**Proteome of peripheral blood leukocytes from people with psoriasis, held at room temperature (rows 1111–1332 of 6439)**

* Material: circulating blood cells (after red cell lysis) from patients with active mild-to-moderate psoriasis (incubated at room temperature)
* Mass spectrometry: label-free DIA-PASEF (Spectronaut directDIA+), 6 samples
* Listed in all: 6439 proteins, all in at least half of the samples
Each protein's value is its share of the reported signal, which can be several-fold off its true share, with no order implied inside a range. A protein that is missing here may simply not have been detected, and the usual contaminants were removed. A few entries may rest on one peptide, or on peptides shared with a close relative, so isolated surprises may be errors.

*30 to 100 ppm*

* AARS1
* ACAP2
* ACTL6A
* ADAR
* ADD1
* AIFM1
* AIP
* APAF1
* ARF6
* ARHGAP15
* ARHGAP30
* ARPC5L
* ARSB
* ATP5F1C
* ATP5PB
* ATP6AP2
* BPNT1
* C5AR1
* CAMK2G
* CAPN2
* CARD16
* CARHSP1
* CCDC88B
* CCL5
* CCT7
* CD37
* CD46
* CD59
* CES1
* CTSC
* CYFIP1
* DCPS
* DFFA
* DGKA
* DNAJC13
* DPYD
* DSTN
* S-phase kinase-associated protein 1 (E5RI56)
* ECI1
* EEA1
* EFTUD2
* EIF2S1
* EIF2S2
* EIF3D
* EIF3E
* EIF3F
* EIF3J
* EIF3K
* EIF4B
* EIF4H
* EMD
* EPB42
* EPS15
* ERLIN1
* ERLIN2
* EWSR1
* FARSB
* FBL
* FCER1G
* FEN1
* FGD3
* FKBP5
* FOLR3
* FTL
* GALK1
* GARS1
* GART
* GGCT
* GMIP
* GMPPA
* GMPR2
* GNAZ
* GP1BA
* GPCPD1
* GPS1
* GRHPR
* HADH
* HDAC2
* HDDC3
* HEXA
* HMGN4
* HPCAL1
* HPX
* HSD17B12
* HSD17B4
* IARS1
* IGHA1
* IGHA2
* IL18
* ISOC1
* IST1
* ITSN2
* KPNA3
* LANCL1
* LAP3
* LHPP
* LMAN1
* LNPK
* LRRC57
* LSM4
* LSM6
* LTB4R
* LTBP1
* LTC4S
* LXN
* LYPLA2
* MAP1S
* MAT2B
* MIEN1
* MMRN1
* MPP1
* MTDH
* MTMR3
* NACA
* NADSYN1
* NDUFV2
* NEK9
* NHLRC2
* NIPSNAP3A
* NMI
* NOP58
* NPM1
* NT5E
* NUCB1
* NUDT5
* NUMA1
* OGDH
* OSCAR
* PAXX
* PCYOX1
* PDCD4
* PDHA1
* PDHB
* PECAM1
* PEX11B
* PFAS
* PGRMC2
* PIK3CD
* PKN1
* PLPBP
* POR
* PPA1
* PPA2
* PPIF
* PPM1A
* PSMC5
* PSMD1
* PSMD12
* PSMD3
* PSTPIP2
* PTPRE
* PTRHD1
* PUM3
* PURA
* QARS1
* QDPR
* RAB10
* RAB27B
* RAB35
* RAC1
* RARS1
* RASGRP2
* RBBP4
* RBBP7
* RBM39
* RGS19
* RNF213
* ROCK2
* RPL13A
* RPL18A
* RPL3
* RPL30
* RPL5
* RPS15
* RPS3A
* RPS6KA3
* RPS8
* RUFY1
* SCCPDH
* SEC22B
* SEC24C
* SEPHS1
* SIGLEC14
* SMARCC2
* SMC3
* SMCHD1
* SNRPA
* SNX3
* SNX5
* SRP14
* SRPRB
* SSBP1
* STIM1
* STING1
* STRAP
* STT3B
* SYNE1
* TACC3
* TAOK3
* TAP1
* TBXAS1
* TMEM43
* TMX4
* TNPO1
* TOP2B
* TSNAX
* TXNL1
* UBE2D1/UBE2D4
* UBE2K
* UBQLN1
* UCHL3
* UFD1
* UQCRFS1
* USO1
* USP7
* USP9X
* VAMP2
* VAMP7
* VAPA
* XPO7
* ZFP64
* ZNF207